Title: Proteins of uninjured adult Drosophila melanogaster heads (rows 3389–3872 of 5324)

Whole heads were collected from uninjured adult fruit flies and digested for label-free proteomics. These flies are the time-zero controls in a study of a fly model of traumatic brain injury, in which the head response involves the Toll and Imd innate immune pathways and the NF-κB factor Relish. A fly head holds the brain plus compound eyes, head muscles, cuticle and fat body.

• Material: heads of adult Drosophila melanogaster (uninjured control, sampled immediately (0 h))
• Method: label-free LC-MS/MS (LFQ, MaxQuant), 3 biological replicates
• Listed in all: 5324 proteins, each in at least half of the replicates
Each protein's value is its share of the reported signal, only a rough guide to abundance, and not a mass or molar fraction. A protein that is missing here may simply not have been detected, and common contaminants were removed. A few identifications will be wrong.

Gene	Protein name	Amount (ppm)	Detected in
l(1)G0193	Lethal (1) G0193, isoform B	11	3/3
M1BP	LD30467p	11	3/3
Rb97D	Ribonucleoprotein RB97D	11	3/3
naz	Nazgul, isoform A	11	3/3
Oadh	Probable 2-oxoadipate dehydrogenase complex component E1 homolog	11	3/3
Dmel\CG1695	Small G protein signaling modulator 2	11	3/3
HSPBAP1	Uncharacterized protein	11	3/3
GAA1	GH05723p	11	3/3
Dmel\CG17233	Uncharacterized protein, isoform G	11	3/3
mip40	LD06557p	11	3/3
RhoGAP19D	Rho GTPase activating protein at 19D, isoform C	11	3/3
g	AP-3 complex subunit delta	11	3/3
Dmel\CG11241	Alanine--glyoxylate aminotransferase 2, mitochondrial	11	3/3
unc79	Uncoordinated 79, isoform F	11	3/3
U4-U6-60K	SD09427p	11	3/3
Ipo9	Importin-9	11	3/3
Pcif1	SD08128p	11	3/3
SA1	LD34181p	11	3/3
Dmel\CG10208	RE64534p	11	3/3
Ufc1	Ubiquitin-fold modifier-conjugating enzyme 1	11	3/3
Ork1	Open rectifier potassium channel protein 1	11	3/3
Nup35	Nucleoporin Nup35	11	3/3
Dmel\CG6656	GH19849p	11	3/3
AdipoR	Adiponectin receptor protein	11	3/3
Dmel\CG14442	SD08871p	11	3/3
dysc	Dyschronic, isoform J	11	3/3
Dmel\CG15803	Uncharacterized protein, isoform B	11	3/3
Arl1	ADP-ribosylation factor-like protein 1	11	3/3
unc80	Protein unc-80 homolog	11	3/3
Dmel\CG3548	Regulatory protein zeste	11	3/3
mbl	Mbl, isoform P	11	3/3
CG15912	Uncharacterized protein	11	3/3
CG5321	CG5321, isoform B	11	3/3
CG13155	Uncharacterized protein	11	3/3
CG18238	GH28815p	11	3/3
sno	Protein strawberry notch	11	3/3
ewg	DNA-binding protein Ewg	11	3/3
CG10857	GH21062p	11	3/3
COX7C	Cytochrome c oxidase subunit 7C, isoform A	11	3/3
cm	Carmine, isoform A	11	3/3
CG11007	Thioredoxin-related transmembrane protein 2 homolog	11	3/3
Dmel\CG9586	CG9586, isoform B	11	3/3
Dmel\CG13893	RE68566p	11	3/3
mRpS2	Mitochondrial ribosomal protein S2	11	3/3
NdufAF3	NADH dehydrogenase [ubiquinone] 1 alpha subcomplex assembly factor 3	11	3/3
Dmel\CG13315	GEO09635p1	11	3/3
eIF2Balpha	Translation initiation factor eIF2B subunit alpha	11	3/3
EG:171D11.2	LD18126p	11	3/3
CHKov2	CHK domain ov2	11	3/3
Trax	FI16517p1	11	3/3
par-6	LD29223p	11	3/3
Smg5	LD36341p	11	3/3
Aprt	Adenine phosphoribosyltransferase	11	3/3
nonA-l	Protein no-on-transient A	11	3/3
ValRS-m	valine--tRNA ligase	11	3/3
Wdr81	GH12955p	11	3/3
Dmel\CG9782	RE04467p	11	3/3
PhLP2	Phosducin-like protein 2	11	3/3
Uvrag	UV radiation resistance-associated gene protein	11	3/3
CG17242	trypsin	11	3/3
CG17266	Peptidyl-prolyl cis-trans isomerase	11	3/3
ct	Homeobox protein cut	11	3/3
CG2061	LanC-like protein 3 homolog	11	3/3
BEST:LD02105	Protein zer-1 homolog	11	3/3
CG14696-RA	IP21477p	11	3/3
Rbsn-5	LD29542p	11	3/3
PICK1	Protein interacting with C kinase 1, isoform A	11	3/3
Atg5	Autophagy protein 5	11	3/3
Dmel\CG14721	Thiamine pyrophosphokinase 1	11	3/3
to	Protein takeout	11	3/3
CG1941	CG1941, isoform A	11	3/3
CG9853	Golgi to ER traffic protein 4 homolog	11	3/3
Obp57c	General odorant-binding protein 57c	11	3/3
mRRF2	Ribosome-releasing factor 2, mitochondrial	11	3/3
Nhe2	Sodium/hydrogen exchanger	11	3/3
CG9393	Metaxin-1 homolog	11	3/3
crq	Protein croquemort	11	3/3
Dmel\CG4041	LD42868p	11	3/3
dmp	Multiplexin transcript 11	11	3/3
PDCD-5	GEO07442p1	11	3/3
Rcd5	GH01794p	11	3/3
Dmel\CG4872	Ketimine reductase mu-crystallin	11	3/3
CG15099	Protein DOP1 homolog	11	3/3
Tre1	Protein trapped in endoderm-1	11	3/3
Dmel\CG31637	LD35051p	10	3/3
unk	RING finger protein unkempt	10	3/3
Dmel\CG10936	RE29777p	10	3/3
Fpps	Farnesyl pyrophosphate synthase	10	3/3
betaGlu	Beta-glucuronidase	10	3/3
CG10031	BPTI/Kunitz inhibitor domain-containing protein	10	3/3
CG3420	CG3420, isoform A	10	3/3
Syx17	Syntaxin 17, isoform B	10	3/3
Dmel\CG14301	FI17806p1	10	3/3
Pax-RD	IP18656p	10	3/3
Ate1	Arginyl-tRNA--protein transferase 1	10	3/3
Sur-8	Leucine-rich repeat protein soc-2 homolog	10	3/3
Fdx1	Adrenodoxin-like protein 1, mitochondrial	10	3/3
Rim	Rab3 interacting molecule, isoform P	10	3/3
Sfp24Bb	Seminal fluid protein 24Bb	10	3/3
mRpL41	Large ribosomal subunit protein mL41	10	3/3
Orct	Organic cation transporter protein	10	3/3
Cbp20	Nuclear cap-binding protein subunit 2	10	3/3
Cals	Calsyntenin-1	10	3/3
MRG15	NuA4 complex subunit EAF3 homolog	10	3/3
Polr2E	DNA-directed RNA polymerases I, II, and III subunit RPABC1	10	3/3
Gnpnat	Probable glucosamine 6-phosphate N-acetyltransferase	10	3/3
papi	Tudor and KH domain-containing protein homolog	10	3/3
GAPcenA	GTPase activating protein and centrosome-associated, isoform A	10	3/3
Iru	E3 ubiquitin-protein ligase Iruka	10	3/3
Raf	Raf homolog serine/threonine-protein kinase Raf	10	3/3
sws	Neuropathy target esterase sws	10	3/3
CG9947-RA	CG9947, isoform B	10	3/3
Bre1	E3 ubiquitin-protein ligase Bre1	10	3/3
Smu1	WD40 repeat-containing protein SMU1	10	3/3
nes	Lysophospholipid acyltransferase 5	10	3/3
Dmel\CG8435	Splicing factor YJU2	10	2/3
mRpL53	Large ribosomal subunit protein mL53	10	3/3
tacc	Transforming acidic coiled-coil protein, isoform D	10	3/3
CG13096	Ribosomal L1 domain-containing protein CG13096	10	3/3
fred	Friend of echinoid, isoform F	10	3/3
Nelf-E	Negative elongation factor E	10	3/3
mbt	Serine/threonine-protein kinase PAK mbt	10	3/3
CG1307	Probable peptidyl-tRNA hydrolase 2	10	3/3
Sgt1	CG9617 protein	10	3/3
Eph	Eph receptor tyrosine kinase, isoform B	10	3/3
Ctl2	Choline transporter-like 2	10	3/3
CG5290	RE04643p	10	3/3
psq	Pipsqueak, isoform N	10	3/3
CG4928	UNC93-like protein	10	3/3
Tsp74F	Tetraspanin	10	3/3
hiw	E3 ubiquitin-protein ligase highwire	10	3/3
dlp	Dally-like, isoform C	10	3/3
scramb1	Phospholipid scramblase	10	3/3
Trs23	Trafficking protein particle complex subunit	10	3/3
Syx8	Syntaxin 8	10	3/3
UbcE2M	Nedd8-conjugating enzyme UbcE2M	10	3/3
RagA-B	GH04846p	10	3/3
Sat	SD26038p	10	3/3
Rgk3	Rad, Gem/Kir family member 3, isoform C	10	3/3
Tnks	Poly [ADP-ribose] polymerase tankyrase	10	3/3
CG1218	Histone PARylation factor 1-like	10	3/3
CT32316	Fatty acyl-CoA reductase	10	3/3
mim	Missing-in-metastasis, isoform G	10	3/3
kek5	Kekkon5	10	3/3
CG5888-RA	RT10185p	10	3/3
Elp3	Elongator complex protein 3	10	3/3
CG5477	GH01011p	10	3/3
Ucp4A	RH64870p	10	3/3
pio	GH04558p	10	3/3
CG8549-RA	CG8549, isoform A	10	3/3
JhI-26	Juvenile hormone-inducible protein 26	10	3/3
mRpL21	Mitochondrial ribosomal protein L21, isoform A	10	3/3
CG5412	Esterase CG5412	10	3/3
CG9850	CG9850, isoform E	10	3/3
CG3558	FHIP family protein CG3558	10	3/3
Spase12	Signal peptidase complex subunit 1	9.9	3/3
Lamtor4	Ragulator complex protein LAMTOR4 homolog	9.9	3/3
Drs	Drosomycin	9.9	3/3
simj	Simjang, isoform D	9.9	3/3
Ctr9	CG2469, isoform A	9.9	3/3
pita	Zinc finger protein pita	9.9	3/3
Dmel\CG11400	GH01142p	9.9	3/3
CG14445-RB	Uncharacterized protein, isoform A	9.9	3/3
Rlip	RalA-binding protein 1	9.9	3/3
Clbn	Ribosome quality control complex subunit NEMF homolog	9.9	3/3
Taf1	Transcription initiation factor TFIID subunit 1	9.9	3/3
Rnf11	GEO07743p1	9.8	3/3
Dmel\CG10565	LD23875p	9.8	3/3
Dmel\CG7806	LD42916p	9.8	3/3
RhoGEF3	Rho guanine nucleotide exchange factor 3, isoform M	9.8	3/3
l(3)04053	Lethal (3) 04053	9.8	3/3
Csk	Tyrosine-protein kinase	9.8	3/3
CG9951	Coiled-coil domain-containing protein 22 homolog	9.8	3/3
CG13059-RA	Uncharacterized protein	9.8	3/3
Dmel\CG7265	2-(3-amino-3-carboxypropyl)histidine synthase subunit 2	9.7	3/3
NKCC	GH09711p	9.7	3/3
CG9267-RA	Very-long-chain (3R)-3-hydroxyacyl-CoA dehydratase	9.7	3/3
CoRest	REST corepressor	9.7	3/3
PKD	Serine/threonine-protein kinase	9.7	3/3
Usp39	Ubiquitin carboxyl-terminal hydrolase 39	9.7	3/3
Fur2	Furin-like protease 2	9.7	3/3
Dmel\CG31103	Major facilitator superfamily (MFS) profile domain-containing protein	9.7	3/3
Sil1	Nucleotide exchange factor Sil1	9.6	3/3
slmb	LD08669p	9.6	3/3
Cerk	Ceramide kinase, isoform A	9.6	3/3
Dmel\CG14142	Ubiquitin carboxyl-terminal hydrolase MINDY	9.6	3/3
CG11891-RD	MIP04440p	9.6	3/3
CG7777-RB	AQP7777 transcript variant D	9.6	3/3
CG4159-RB	tRNA pseudouridine synthase	9.6	3/3
CG16804	Mevalonate kinase	9.6	3/3
Hrd3	HMG-coA reductase degradation 3, isoform A	9.6	3/3
RagC-D	GH16429p	9.6	3/3
Ythdf	YTH domain-containing family protein	9.6	3/3
Polr2I	DNA-directed RNA polymerase II subunit RPB9	9.6	3/3
CG33178	Microsomal glutathione S-transferase 1	9.5	3/3
cu	Nocturnin	9.5	3/3
Dmel\CG16953	GH12359p	9.5	3/3
Coq3	SD02225p	9.5	3/3
CG5382	Zinc finger protein-like 1 homolog	9.5	3/3
CG9545	LP11564p	9.5	3/3
Swip-1	EF-hand domain-containing protein D2 homolog	9.5	3/3
CG9319-RA	CG9319, isoform A	9.5	3/3
CG10057	LD36051p	9.5	3/3
Bmcp	Mitochondrial uncoupling protein Bmcp	9.5	3/3
wkd	TBC1 domain family member whacked	9.5	3/3
PGRP-SB1	Peptidoglycan-recognition protein SB1	9.5	3/3
Taf6	Transcription initiation factor TFIID subunit 6	9.5	3/3
Pih1D1	Pih1D1, isoform D	9.5	3/3
RhoGAP92B	Rho GTPase-activating protein 92B	9.5	3/3
CG7896-RA	RT10543p	9.4	3/3
Ehbp1	Eps15 homology domain containing protein-binding protein 1, isoform F	9.4	3/3
Ifrd1	Interferon-related developmental regulator 1	9.4	3/3
GMF	Glia maturation factor	9.4	3/3
Nubpl	Iron-sulfur cluster transfer protein Nubpl	9.4	3/3
Fntb	Protein farnesyltransferase subunit beta	9.4	3/3
TRAM	Translocating chain-associated membrane protein	9.4	3/3
CG6686	CG6686, isoform B	9.4	3/3
TBC1D23	TBC1 domain family member 23	9.3	3/3
Dmel\CG10898	LD28119p	9.3	3/3
Dmel\CG6583	FI02817p	9.3	3/3
BcDNA:GM08588	RH23915p	9.3	3/3
Srp14	Signal recognition particle protein 14	9.3	3/3
Lip4	Lipase	9.3	3/3
fbl	Fumble, isoform B	9.3	3/3
Coq5	2-methoxy-6-polyprenyl-1,4-benzoquinol methylase, mitochondrial	9.3	3/3
Dmel\CG1774	CG1774, isoform A	9.3	3/3
Dmel\CG33995	GEO13330p1	9.3	3/3
BtbVII	BTB-protein-VII, isoform F	9.3	3/3
CG30010	UPF0598 protein CG30010	9.3	3/3
Dmel\CG6144	CG6144, isoform B	9.3	3/3
Atg8a	Autophagy-related 8a, isoform A	9.3	3/3
nclb	Periodic tryptophan protein 1 homolog	9.3	3/3
Dmel\CG13950	Galectin	9.2	3/3
Dmel\CG9921	CG9921, isoform B	9.2	3/3
wap	DDB1- and CUL4-associated factor 7	9.2	3/3
dpr8	Defective proboscis extension response 8, isoform A	9.2	3/3
BEST:GH06087	CG9515, isoform A	9.2	3/3
l(2)gd1	Coiled-coil and C2 domain-containing protein 1-like	9.2	3/3
NO66	Bifunctional lysine-specific demethylase and histidyl-hydroxylase NO66	9.2	3/3
tweek	Tweek, isoform I	9.2	3/3
Ankrd49	Ankyrin repeat domain-containing protein 49	9.2	3/3
Ance-4	Angiotensin-converting enzyme	9.2	3/3
raptor	Raptor, isoform B	9.2	3/3
Vdup1	FI21816p1	9.2	3/3
slo	Calcium-activated potassium channel slowpoke	9.2	3/3
Usp10	ubiquitinyl hydrolase 1	9.2	3/3
eIF4G2	Eukaryotic translation initiation factor 4G2, isoform A	9.1	3/3
DIP1	DISCO interacting protein 1, isoform D	9.1	3/3
Pnn	Pinin, isoform A	9.1	3/3
Dmel\CG4409	Protein G12	9.1	3/3
drpr	Protein draper	9.1	3/3
CG6503	RH63361p	9.1	3/3
CG7065	Uncharacterized protein CG7065	9.1	3/3
CG4573	Glutamyl-tRNA synthetase, mitochondrial	9.1	3/3
Dis3l2	Dis3 like 3'-5' exoribonuclease 2, isoform A	9.1	3/3
Dmel\CG7910	AT07710p	9.1	3/3
CG9205	CG9205, isoform A	9.1	3/3
SPH9		9.1	3/3
Mec2	Mec2	9	3/3
CG8810	GEO02273p1	9	3/3
Dmel\CG3163	LD24355p	9	3/3
CG6040	LP05394p	9	3/3
Gmap	Golgi microtubule-associated protein, isoform A	9	3/3
CG12096	26S proteasome non-ATPase regulatory subunit 5	9	3/3
Rcd1	LD22513p	9	3/3
BEST:HL03644	CG5707, isoform A	9	3/3
Dmel\CG5131	Mitochondrial inner membrane protease ATP23	9	3/3
fry	Protein furry	9	3/3
Dmel\CG2931	RNA-binding protein 42	9	3/3
yata	N-terminal kinase-like protein	9	3/3
MICU1	Calcium uptake protein 1 homolog, mitochondrial	9	3/3
schlank	LD18904p	9	3/3
CtsL3	cathepsin L	9	3/3
CG18324	Uncharacterized protein, isoform B	9	3/3
hwt	SH2 domain-containing adapter protein D	9	3/3
CG4666	Protein THEM6	9	3/3
zetaCOP	Coat protein (Coatomer) zeta, isoform A	8.9	3/3
ArgRS-m	Arginyl-tRNA synthetase, mitochondrial, isoform A	8.9	3/3
sosie	RE05274p	8.9	3/3
ATP7	ATP7, isoform B	8.9	3/3
Lamtor3	Ragulator complex protein LAMTOR3 homolog	8.9	3/3
pHCl	pH-sensitive chloride channel, isoform M	8.9	3/3
Usp1	BcDNA.LD22910	8.9	3/3
Scm	Polycomb protein Scm	8.8	3/3
CG15111-RB	Uncharacterized protein, isoform A	8.8	3/3
Dmel\CG31550	Uncharacterized protein, isoform B	8.8	3/3
CG4592-RA	CG4592, isoform A	8.8	3/3
Doa	Darkener of apricot, isoform R	8.8	3/3
Lipt1	LD05679p	8.8	3/3
Rrp40	Exosome complex component RRP40	8.8	3/3
tow	Target of wingless, isoform F	8.8	3/3
Elp5	Elongator complex protein 5	8.7	3/3
CdGAPr	GTPase-activating protein CdGAPr	8.7	3/3
CG7656-RA	CG7656, isoform A	8.7	3/3
Dmel\CG14419	RH61722p	8.7	3/3
bou	UPAR/Ly6 domain-containing protein bou	8.7	3/3
CG9646-RA	CG9646, isoform B	8.7	3/3
sbr	Nuclear RNA export factor 1	8.7	3/3
BcDNA:LP01642	CG2444, isoform A	8.7	3/3
Pp4-19C	Serine/threonine-protein phosphatase 4 catalytic subunit	8.7	3/3
dpr7	Defective proboscis extension response 7, isoform G	8.7	3/3
CG42326-RD	Uncharacterized protein, isoform E	8.7	3/3
Dmel\CG7084	CG7084, isoform B	8.7	3/3
Ccm3	Cerebral cavernous malformation 3	8.7	3/3
Dhap-at	Dihydroxyacetone phosphate acyltransferase, isoform A	8.7	3/3
Elp4	Elongator complex protein 4	8.7	3/3
Sgs7	Salivary glue protein Sgs-7	8.7	3/3
LSm1	U6 snRNA-associated Sm-like protein LSm1	8.6	3/3
CG5828	CG5828, isoform A	8.6	3/3
CAHbeta	Carbonic anhydrase	8.6	3/3
CG32439	small monomeric GTPase	8.6	3/3
CG2681-RA	E3 ubiquitin-protein ligase	8.6	3/3
Dmel\CG43778	Headbutt, isoform D	8.6	3/3
Cypl	Peptidyl-prolyl cis-trans isomerase	8.6	3/3
Spn38F	Serpin 38F, isoform B	8.6	3/3
CG17508	RE33778p	8.6	3/3
GAPsec	TBC1 domain family member 13	8.6	3/3
BcDNA:GH04236	CG7971, isoform F	8.6	3/3
qvr	UPAR/Ly6 domain-containing protein qvr	8.6	3/3
CG1143	CG1143, isoform A	8.6	3/3
mRpL16	Large ribosomal subunit protein uL16m	8.6	3/3
EG:140G11.5	CG3939, isoform A	8.6	3/3
hpo	Serine/threonine-protein kinase hippo	8.6	3/3
mib1	E3 ubiquitin-protein ligase mind-bomb	8.5	3/3
CG17224	SD19372p	8.5	3/3
RpL29	Large ribosomal subunit protein eL29	8.5	3/3
fws	Conserved oligomeric Golgi complex subunit 5	8.5	3/3
atms	Antimeros, isoform A	8.5	3/3
Hdc	Histidine decarboxylase	8.5	3/3
Sec6	Exocyst complex component 3	8.5	3/3
Cyp311a1	Probable cytochrome P450 311a1	8.4	3/3
BcDNA:RH62928	lysozyme	8.4	3/3
BcDNA:GH01560	Uncharacterized protein	8.4	3/3
lox2	Lysyl oxidase-like 2	8.4	3/3
Ca-beta	Ca2+-channel-protein-beta-subunit, isoform J	8.4	3/3
Cep104	GH24474p	8.4	3/3
MKP-4	Dual specificity protein phosphatase MPK-4	8.4	3/3
Pdzd8	LD34222p	8.4	3/3
Dmel\CG43078	Uncharacterized protein, isoform G	8.4	3/3
BcDNA:LD06317	GEO05053p1	8.4	3/3
CG2201-RB	CG2201, isoform A	8.4	3/3
CG9175-RA	CG9175, isoform A	8.4	3/3
CysRS-m	CG8257, isoform A	8.4	3/3
Cyp4d20	Probable cytochrome P450 4d20	8.4	3/3
temp	LD45906p	8.4	3/3
Sf3a2	Splicing factor 3A subunit 2	8.3	3/3
rho-4	Rhomboid-like protein	8.3	3/3
CG12056	Neuferricin homolog	8.3	3/3
Pten	Phosphatidylinositol 3,4,5-trisphosphate 3-phosphatase and dual-specificity protein phosphatase PTEN	8.3	3/3
AQP	Aquaporin	8.3	3/3
Abcd1	ATP-binding cassette sub-family D member 1	8.3	3/3
Hip14	Palmitoyltransferase Hip14	8.3	3/3
jp	Junctophilin	8.3	3/3
Sclp	LP11415p	8.3	3/3
mRpL30	Large ribosomal subunit protein uL30m	8.3	3/3
HDC15078	HDC15078	8.3	3/3
BcDNA:RH62365	acylphosphatase	8.2	3/3
TM9SF3	Transmembrane 9 superfamily member	8.2	3/3
CG9776	Zinc finger matrin-type protein CG9776	8.2	3/3
Fitm2	Acyl-coenzyme A diphosphatase FITM2	8.2	3/3
waw	Translation factor waclaw, mitochondrial	8.2	3/3
CG4953	Probable trafficking protein particle complex subunit 13 homolog	8.2	3/3
Inr-a	Protein 1 of cleavage and polyadenylation factor 1, isoform E	8.2	3/3
Nup37	Nucleoporin Nup37	8.2	3/3
Plod	Procollagen-lysine,2-oxoglutarate 5-dioxygenase	8.2	3/3
X11L	DX11	8.1	3/3
Taf5	Transcription initiation factor TFIID subunit 5	8.1	3/3
CG5789-RA	CG5789, isoform A	8.1	3/3
Dmel\CG33116	FI05338p	8.1	3/3
Dmel\CG14480	AT07420p	8.1	3/3
exd	Homeobox protein extradenticle	8.1	3/3
CG3588	CG3588, isoform E	8.1	3/3
NELF-B	Negative elongation factor B	8.1	3/3
Mad1	FI09619p	8.1	3/3
mib2	RING-type E3 ubiquitin transferase	8.1	3/3
spz3	Protein spaetzle 3	8.1	3/3
TBC1D16	FI04439p	8.1	3/3
zf30C	LD23102p	8.1	3/3
kraken	Probable serine hydrolase	8.1	3/3
wol	Dolichyl-phosphate beta-glucosyltransferase	8.1	3/3
CG7737	CG7737, isoform A	8.1	3/3
Tim22	Mitochondrial import inner membrane translocase subunit Tim22	8.1	3/3
CG13739	Uncharacterized protein	8.1	3/3
CG14630-RA	MIP04111p	8	3/3
hppy	Mitogen-activated protein kinase kinase kinase kinase	8	3/3
CG8920-RC	CG8920, isoform F	8	3/3
Dmel\CG7523	Transmembrane protein 192	8	3/3
Lsp1gamma	Larval serum protein 1 gamma chain	8	3/3
Pfdn4	Probable prefoldin subunit 4	8	3/3
mRpL47	Large ribosomal subunit protein uL29m	8	3/3
tud	Protein tudor	8	3/3
Q1RKX2	Transporter	8	3/3
Octbeta2R	Octopamine receptor beta-2R	8	3/3
Shc	DShc protein	8	3/3
spab	RH26096p	7.9	3/3
Dmel\CG4306	Gamma-glutamylcyclotransferase	7.9	3/3
Sou	GH10162p	7.9	3/3
Dmel\CG14298	GEO12059p1	7.9	3/3
tex	FI07663p	7.9	3/3
Mob2	MOB kinase activator-like 2	7.9	3/3
anon-WO0140519.48	10 kDa heat shock protein, mitochondrial	7.9	2/3
cold	UPAR/Ly6 domain-containing protein cold	7.9	3/3
BcDNA:RE26528	RE26528p	7.9	3/3
CG3409-RA	CG3409, isoform A	7.9	3/3
CG7627	SD08921p	7.9	3/3
COQ7	5-demethoxyubiquinone hydroxylase, mitochondrial	7.9	3/3
BcDNA.GH08385	BcDNA.GH08385	7.9	3/3
Dmel\CG4133	CG4133, isoform A	7.9	3/3
Rbf	Retinoblastoma family protein	7.8	3/3
nAChRbeta2	Acetylcholine receptor subunit beta-like 2	7.8	3/3
Dmel\CG14641	Pre-mRNA-splicing factor RBM22	7.8	3/3
Taz	Tafazzin	7.8	3/3
beag	Beag	7.8	3/3
CG3020	IP03351p	7.8	3/3
Src64B	Tyrosine-protein kinase Src64B	7.8	3/3
Dmel\CG16717	Calcineurin-like phosphoesterase domain-containing protein	7.8	3/3
CG3358-RC	CG3358, isoform E	7.8	3/3
Fmo-2	Flavin-containing monooxygenase	7.8	3/3
Dmel\CG13384	Uncharacterized protein, isoform C	7.7	3/3
Pex11	Peroxin 11	7.7	3/3
GCC185	FI04457p	7.7	3/3
Shaw	Potassium voltage-gated channel protein Shaw	7.7	3/3
mRpS18A	Large ribosomal subunit protein mL66	7.7	3/3
Lsm12a	LSM12 homolog A	7.7	3/3
PTPMT1	Phosphatidylglycerophosphatase and protein-tyrosine phosphatase 1	7.7	3/3
Dmel\CG2186	CG2186, isoform A	7.7	3/3
Dmel\CG34354	Uncharacterized protein, isoform D	7.7	3/3
mRpS6	Small ribosomal subunit protein bS6m	7.6	3/3
Dmel\CG15772	GH18971p	7.6	3/3
Sirt4	NAD-dependent protein deacylase Sirt4	7.6	3/3
mRpL49	Large ribosomal subunit protein mL49	7.6	3/3
Dmel\CG11396	RE19263p	7.6	3/3
chn	Protein charlatan	7.6	3/3
CG15653	IP07052p	7.6	3/3
5-HT1A	5-hydroxytryptamine receptor 2A	7.6	3/3
Cpsf160	Cleavage and polyadenylation specificity factor subunit 1	7.6	3/3
Dmel\CG13994	E3 ubiquitin-protein ligase PPP1R11	7.5	3/3
SD09067p	DUF2428 domain-containing protein	7.5	3/3
C0PVA9	MIP09541p	7.5	3/3
Spred	SD10629p	7.5	3/3
Tsp42Ed	Tetraspanin	7.5	3/3
pcm	5-3 exoribonuclease 1	7.5	3/3
bonsai	Small ribosomal subunit protein uS15m	7.5	3/3
Trs31	Trafficking protein particle complex subunit 5	7.5	3/3
CT34810	Myomesin and myosin binding protein	7.5	3/3
EG:152A3.3	CG3630, isoform A	7.4	3/3
CAH3	Carbonic anhydrase 3, isoform A	7.4	3/3
Elp6	Elongator complex protein 6	7.4	3/3
GstT2	Glutathione S transferase T2	7.4	3/3
snz	FI21262p1	7.4	3/3
CG14608-RC	MIP30292p	7.4	3/3
mtt	Mangetout, isoform D	7.4	3/3
18w	CG8896	7.4	3/3
TH1	Negative elongation factor D	7.4	3/3
b	Black, isoform C	7.4	3/3
mio	GATOR2 complex protein Mio	7.4	3/3
mRpL27	Mitochondrial ribosomal protein L27, isoform A	7.4	3/3
Iris	Iris	7.4	3/3
Dmel\CG5404	GH25012p	7.4	3/3
Gfat1	Glutamine:fructose-6-phosphate aminotransferase 1, isoform M	7.3	3/3
CG2747	CG2747, isoform D	7.3	3/3
CT26106	CG9095, isoform A	7.3	3/3
HBS1	Protein HBS1	7.3	3/3
Mon1	Vacuolar fusion protein MON1 homolog	7.3	3/3
CG8492-RA	Lysozyme	7.3	3/3
ird1	Vacuolar protein sorting 15, isoform A	7.3	3/3
CG34394	GRAM domain containing 1B, isoform H	7.3	3/3
BCAS2	Pre-mRNA-splicing factor SPF27	7.3	3/3
Nedd8	Ubiquitin-like protein NEDD8	7.3	3/3
S-Lap8	Cytosol aminopeptidase	7.3	3/3
Nep7	Neprilysin 7	7.3	3/3
CG32039-RA	Small VCP interacting protein, isoform A	7.3	3/3
Acp53C14a	ACP53C14A	7.3	3/3
CG5001-RA	CG5001, isoform C	7.3	3/3
l(2)37Ce	Dynactin 6, p27 subunit	7.3	3/3
MED1	Mediator of RNA polymerase II transcription subunit 1	7.3	3/3
Usp32	Ubiquitin carboxyl-terminal hydrolase 32	7.3	3/3
BcDNA:RH68528	CG7296, isoform A	7.3	2/3
Dmel\CG8034	CG8034, isoform A	7.3	3/3
BEST:CK00246	Novel acetylcholine receptor chaperone	7.3	3/3
nkt	GEO08318p1	7.3	3/3
NPFR	Neuropeptide F receptor	7.3	2/3
Dmel\CG4619	CG4619, isoform A	7.2	3/3
gzl	E3 ubiquitin-protein ligase Godzilla	7.2	3/3